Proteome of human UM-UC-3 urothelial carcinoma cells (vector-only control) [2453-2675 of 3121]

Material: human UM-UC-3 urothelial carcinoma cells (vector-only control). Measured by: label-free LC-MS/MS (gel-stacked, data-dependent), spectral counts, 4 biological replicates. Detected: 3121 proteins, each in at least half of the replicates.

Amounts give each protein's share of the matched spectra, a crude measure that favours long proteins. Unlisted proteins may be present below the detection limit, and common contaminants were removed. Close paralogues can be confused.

2453. CRLF3 [Q8IUI8]  65 ppm
2454. ARHGEF10 [O15013]  65 ppm
2455. MRPL48 [Q96GC5]  65 ppm
2456. COASY [Q13057]  65 ppm
2457. SCAF11 [Q99590]  65 ppm
2458. PHF3 [Q92576]  65 ppm, seen in 3 of 4
2459. BACC1 [Q8IXM2]  65 ppm
2460. IFT27 [Q9BW83]  65 ppm
2461. GTF3C1 [Q12789]  65 ppm
2462. ACAD10 [Q6JQN1]  65 ppm
2463. EGLN1 [Q9GZT9]  65 ppm
2464. GPKOW [Q92917]  65 ppm
2465. RIMOC1 [A6NDU8]  65 ppm
2466. IVD [P26440]  65 ppm, seen in 3 of 4
2467. GIT2 [Q14161]  65 ppm
2468. GNA11 [P29992]  65 ppm
2469. S100A11 [P31949]  65 ppm
2470. NEK9 [Q8TD19]  65 ppm, seen in 3 of 4
2471. PANX1 [Q96RD7]  65 ppm
2472. DBT [P11182]  65 ppm, seen in 3 of 4
2473. BAG5 [Q9UL15]  65 ppm
2474. PPIE [Q9UNP9]  65 ppm, seen in 3 of 4
2475. FAM91A1 [Q658Y4]  65 ppm
2476. HGH1 [Q9BTY7]  65 ppm
2477. MEPCE [Q7L2J0]  65 ppm
2478. GHITM [Q9H3K2]  65 ppm, seen in 3 of 4
2479. DNAJC19 [Q96DA6]  65 ppm, seen in 3 of 4
2480. CDC123 [O75794]  65 ppm
2481. DICER1 [Q9UPY3]  65 ppm
2482. GALE [Q14376]  65 ppm
2483. JUN [P05412]  65 ppm
2484. CXADR [P78310]  65 ppm
2485. DBR1 [Q9UK59]  65 ppm
2486. GTF2F2 [P13984]  65 ppm
2487. CENPV [Q7Z7K6]  65 ppm, seen in 3 of 4
2488. GAK [O14976]  65 ppm
2489. TAF15 [Q92804]  65 ppm
2490. FBXO44 [Q9H4M3]  65 ppm, seen in 3 of 4
2491. B2M [P61769]  65 ppm
2492. UBE2S [Q16763]  65 ppm
2493. MGAT2 [Q10469]  65 ppm, seen in 3 of 4
2494. UBQLN4 [Q9NRR5]  65 ppm, seen in 3 of 4
2495. TMA16 [Q96EY4]  65 ppm, seen in 3 of 4
2496. NUDT16 [Q96DE0]  65 ppm
2497. POLD3 [Q15054]  65 ppm
2498. MRPS2 [Q9Y399]  65 ppm, seen in 3 of 4
2499. IDH3G [P51553]  65 ppm
2500. RNASEH2B [Q5TBB1]  65 ppm, seen in 3 of 4
2501. TAB1 [Q15750]  65 ppm
2502. PPIL3 [Q9H2H8]  65 ppm
2503. DPH5 [Q9H2P9]  65 ppm
2504. PANK4 [Q9NVE7]  65 ppm
2505. FMNL2 [Q96PY5]  65 ppm
2506. PLK1 [P53350]  65 ppm, seen in 3 of 4
2507. NPC2 [P61916]  65 ppm
2508. RAB31 [Q13636]  65 ppm, seen in 3 of 4
2509. TMEM126A [Q9H061]  65 ppm
2510. CFAP20 [Q9Y6A4]  65 ppm
2511. CTDP1 [Q9Y5B0]  65 ppm, seen in 3 of 4
2512. TMEM87A [Q8NBN3]  64 ppm, seen in 3 of 4
2513. RHOB [P62745]  64 ppm, seen in 3 of 4
2514. PALS2 [Q9NZW5]  64 ppm, seen in 3 of 4
2515. FLOT2 [Q14254]  64 ppm, seen in 3 of 4
2516. EIF1 [P41567]  64 ppm
2517. CARHSP1 [Q9Y2V2]  64 ppm
2518. GGCT [O75223]  64 ppm
2519. COMMD2 [Q86X83]  64 ppm
2520. ADAM10 [O14672]  64 ppm
2521. COIL [P38432]  64 ppm
2522. OXSM [Q9NWU1]  64 ppm
2523. MAU2 [Q9Y6X3]  64 ppm
2524. UBAC2 [Q8NBM4]  64 ppm, seen in 3 of 4
2525. ACY1 [Q03154]  64 ppm
2526. ABCA3 [Q99758]  64 ppm, seen in 3 of 4
2527. RDH13 [Q8NBN7]  64 ppm, seen in 3 of 4
2528. TFB2M [Q9H5Q4]  64 ppm, seen in 3 of 4
2529. SKIC2 [Q15477]  64 ppm
2530. SDHC [Q99643]  64 ppm
2531. NOP53 [Q9NZM5]  64 ppm, seen in 3 of 4
2532. FAM162A [Q96A26]  64 ppm
2533. PLXNB2 [O15031]  64 ppm
2534. QRSL1 [Q9H0R6]  64 ppm
2535. TMEM97 [Q5BJF2]  64 ppm
2536. RRP7A [Q9Y3A4]  64 ppm
2537. LEMD3 [Q9Y2U8]  64 ppm
2538. ATG5 [Q9H1Y0]  64 ppm
2539. RTN3 [O95197]  64 ppm
2540. METTL13 [Q8N6R0]  64 ppm
2541. RPTOR [Q8N122]  64 ppm, seen in 3 of 4
2542. COG1 [Q8WTW3]  64 ppm
2543. NDUFA4 [O00483]  64 ppm
2544. OVCA2 [Q8WZ82]  64 ppm
2545. ACSF3 [Q4G176]  64 ppm, seen in 3 of 4
2546. SRP9 [P49458]  64 ppm
2547. DDX54 [Q8TDD1]  64 ppm
2548. PREB [Q9HCU5]  64 ppm, seen in 3 of 4
2549. RTF2 [Q9BY42]  64 ppm
2550. CHD1L [Q86WJ1]  64 ppm, seen in 3 of 4
2551. CORO7 [P57737]  64 ppm, seen in 3 of 4
2552. ANAPC4 [Q9UJX5]  64 ppm, seen in 3 of 4
2553. SYNE2 [Q8WXH0]  64 ppm, seen in 3 of 4
2554. VKORC1L1 [Q8N0U8]  64 ppm
2555. SLC12A4 [Q9UP95]  64 ppm, seen in 3 of 4
2556. P3H3 [Q8IVL6]  64 ppm, seen in 3 of 4
2557. GCAT [O75600]  64 ppm, seen in 3 of 4
2558. MRPS7 [Q9Y2R9]  64 ppm
2559. PEG10 [Q86TG7]  64 ppm, seen in 3 of 4
2560. HIBADH [P31937]  64 ppm
2561. AKAP11 [Q9UKA4]  64 ppm, seen in 3 of 4
2562. SACS [Q9NZJ4]  64 ppm, seen in 3 of 4
2563. UCHL5 [Q9Y5K5]  64 ppm, seen in 3 of 4
2564. NFIB [O00712]  64 ppm
2565. PPWD1 [Q96BP3]  64 ppm, seen in 3 of 4
2566. SEC61B [P60468]  64 ppm, seen in 3 of 4
2567. MAP7D1 [Q3KQU3]  64 ppm, seen in 3 of 4
2568. RPRD2 [Q5VT52]  64 ppm
2569. NCS1 [P62166]  64 ppm, seen in 3 of 4
2570. AASS [Q9UDR5]  64 ppm, seen in 3 of 4
2571. RBM28 [Q9NW13]  62 ppm, seen in 3 of 4
2572. SCRN2 [Q96FV2]  62 ppm, seen in 3 of 4
2573. ASMTL [O95671]  62 ppm, seen in 3 of 4
2574. SARS2 [Q9NP81]  62 ppm, seen in 3 of 4
2575. GALNS [P34059]  62 ppm, seen in 3 of 4
2576. PIGK [Q92643]  62 ppm, seen in 3 of 4
2577. STEAP3 [Q658P3]  62 ppm, seen in 3 of 4
2578. IKBKG [Q9Y6K9]  62 ppm, seen in 3 of 4
2579. SURF6 [O75683]  62 ppm, seen in 3 of 4
2580. PIN1 [Q13526]  62 ppm, seen in 3 of 4
2581. GRK2 [P25098]  62 ppm, seen in 3 of 4
2582. ARFGAP1 [Q8N6T3]  62 ppm, seen in 3 of 4
2583. UBXN7 [O94888]  62 ppm, seen in 3 of 4
2584. MAP2K3 [P46734]  62 ppm, seen in 3 of 4
2585. PEF1 [Q9UBV8]  62 ppm, seen in 3 of 4
2586. SENP3 [Q9H4L4]  62 ppm, seen in 3 of 4
2587. LUC7L [Q9NQ29]  62 ppm, seen in 3 of 4
2588. HAX1 [O00165]  62 ppm, seen in 3 of 4
2589. SNX17 [Q15036]  62 ppm, seen in 3 of 4
2590. ANKRD17 [O75179]  62 ppm, seen in 3 of 4
2591. CZIB [Q9NWV4]  60 ppm, seen in 2 of 4
2592. ARID1A [O14497]  60 ppm, seen in 2 of 4
2593. BCAP31 [P51572]  60 ppm, seen in 2 of 4
2594. STK26 [Q9P289]  60 ppm, seen in 2 of 4
2595. NUDT2 [P50583]  59 ppm, seen in 3 of 4
2596. DDX43 [Q9NXZ2]  59 ppm, seen in 3 of 4
2597. FBLIM1 [Q8WUP2]  59 ppm, seen in 3 of 4
2598. L3HYPDH [Q96EM0]  59 ppm, seen in 3 of 4
2599. SAMD1 [Q6SPF0]  59 ppm
2600. PLP2 [Q04941]  59 ppm
2601. TWSG1 [Q9GZX9]  59 ppm
2602. ELP5 [Q8TE02]  59 ppm, seen in 3 of 4
2603. RIOK1 [Q9BRS2]  59 ppm, seen in 3 of 4
2604. TSEN34 [Q9BSV6]  59 ppm
2605. TAF4 [O00268]  59 ppm, seen in 3 of 4
2606. UQCC1 [Q9NVA1]  59 ppm
2607. TRMT1L [Q7Z2T5]  59 ppm
2608. GNA13 [Q14344]  59 ppm
2609. PCDHB4 [Q9Y5E5]  59 ppm, seen in 3 of 4
2610. TRUB1 [Q8WWH5]  59 ppm, seen in 3 of 4
2611. URI1 [O94763]  59 ppm
2612. DPYSL4 [O14531]  59 ppm, seen in 3 of 4
2613. THEM6 [Q8WUY1]  59 ppm
2614. FMNL3 [Q8IVF7]  59 ppm
2615. TMTC3 [Q6ZXV5]  59 ppm
2616. CD151 [P48509]  59 ppm
2617. CEP170 [Q5SW79]  59 ppm, seen in 3 of 4
2618. ADD2 [P35612]  59 ppm
2619. NR2C2AP [Q86WQ0]  59 ppm, seen in 3 of 4
2620. NTHL1 [P78549]  59 ppm, seen in 3 of 4
2621. GCA [P28676]  59 ppm, seen in 3 of 4
2622. METTL2A [Q96IZ6]  59 ppm
2623. WDR7 [Q9Y4E6]  59 ppm, seen in 3 of 4
2624. PHF14 [O94880]  59 ppm, seen in 3 of 4
2625. ELP6 [Q0PNE2]  59 ppm
2626. ATG101 [Q9BSB4]  59 ppm, seen in 3 of 4
2627. MRPS9 [P82933]  59 ppm, seen in 3 of 4
2628. PMS2 [P54278]  59 ppm
2629. MFSD10 [Q14728]  59 ppm
2630. COX6C [P09669]  59 ppm
2631. SNX8 [Q9Y5X2]  59 ppm, seen in 3 of 4
2632. H2AC4 [P04908]  59 ppm
2633. HADH [Q16836]  59 ppm, seen in 3 of 4
2634. PDLIM5 [Q96HC4]  59 ppm
2635. ACTB [P60709]  59 ppm, seen in 3 of 4
2636. POLR2G [P62487]  59 ppm
2637. TOR1B [O14657]  59 ppm
2638. ARHGAP17 [Q68EM7]  59 ppm
2639. DCAF7 [P61962]  59 ppm
2640. SUMO2 [P61956]  59 ppm
2641. THYN1 [Q9P016]  59 ppm
2642. TMBIM6 [P55061]  59 ppm, seen in 3 of 4
2643. DYNLRB1 [Q9NP97]  59 ppm
2644. TUBB2B [Q9BVA1]  59 ppm
2645. MICAL3 [Q7RTP6]  59 ppm, seen in 3 of 4
2646. SEC14L1 [Q92503]  59 ppm, seen in 3 of 4
2647. ERG28 [Q9UKR5]  59 ppm
2648. ATP6V0A1 [Q93050]  59 ppm
2649. CCNL1 [Q9UK58]  59 ppm, seen in 3 of 4
2650. CMTR1 [Q8N1G2]  59 ppm
2651. GTF2E1 [P29083]  59 ppm
2652. DAXX [Q9UER7]  59 ppm
2653. GABPA [Q06546]  59 ppm, seen in 3 of 4
2654. THOC5 [Q13769]  59 ppm
2655. MBD3 [O95983]  59 ppm
2656. DENND10 [Q8TCE6]  59 ppm
2657. CBS [P35520]  59 ppm, seen in 3 of 4
2658. NMNAT1 [Q9HAN9]  59 ppm, seen in 3 of 4
2659. TM9SF4 [Q92544]  59 ppm, seen in 3 of 4
2660. PPAT [Q06203]  59 ppm
2661. CTTNBP2NL [Q9P2B4]  59 ppm, seen in 3 of 4
2662. CHMP2A [O43633]  59 ppm, seen in 3 of 4
2663. UNG [P13051]  59 ppm
2664. TRMT11 [Q7Z4G4]  59 ppm, seen in 3 of 4
2665. GPATCH4 [Q5T3I0]  59 ppm, seen in 3 of 4
2666. HSPA1L [P34931]  59 ppm
2667. SIRT3 [Q9NTG7]  59 ppm
2668. TMEM160 [Q9NX00]  59 ppm
2669. CLN6 [Q9NWW5]  59 ppm
2670. RPE [Q96AT9]  59 ppm, seen in 3 of 4
2671. LAMB2 [P55268]  59 ppm, seen in 3 of 4
2672. RPL29 [P47914]  59 ppm, seen in 3 of 4
2673. CDKN2AIP [Q9NXV6]  59 ppm
2674. PDCD2L [Q9BRP1]  59 ppm
2675. MRPS10 [P82664]  59 ppm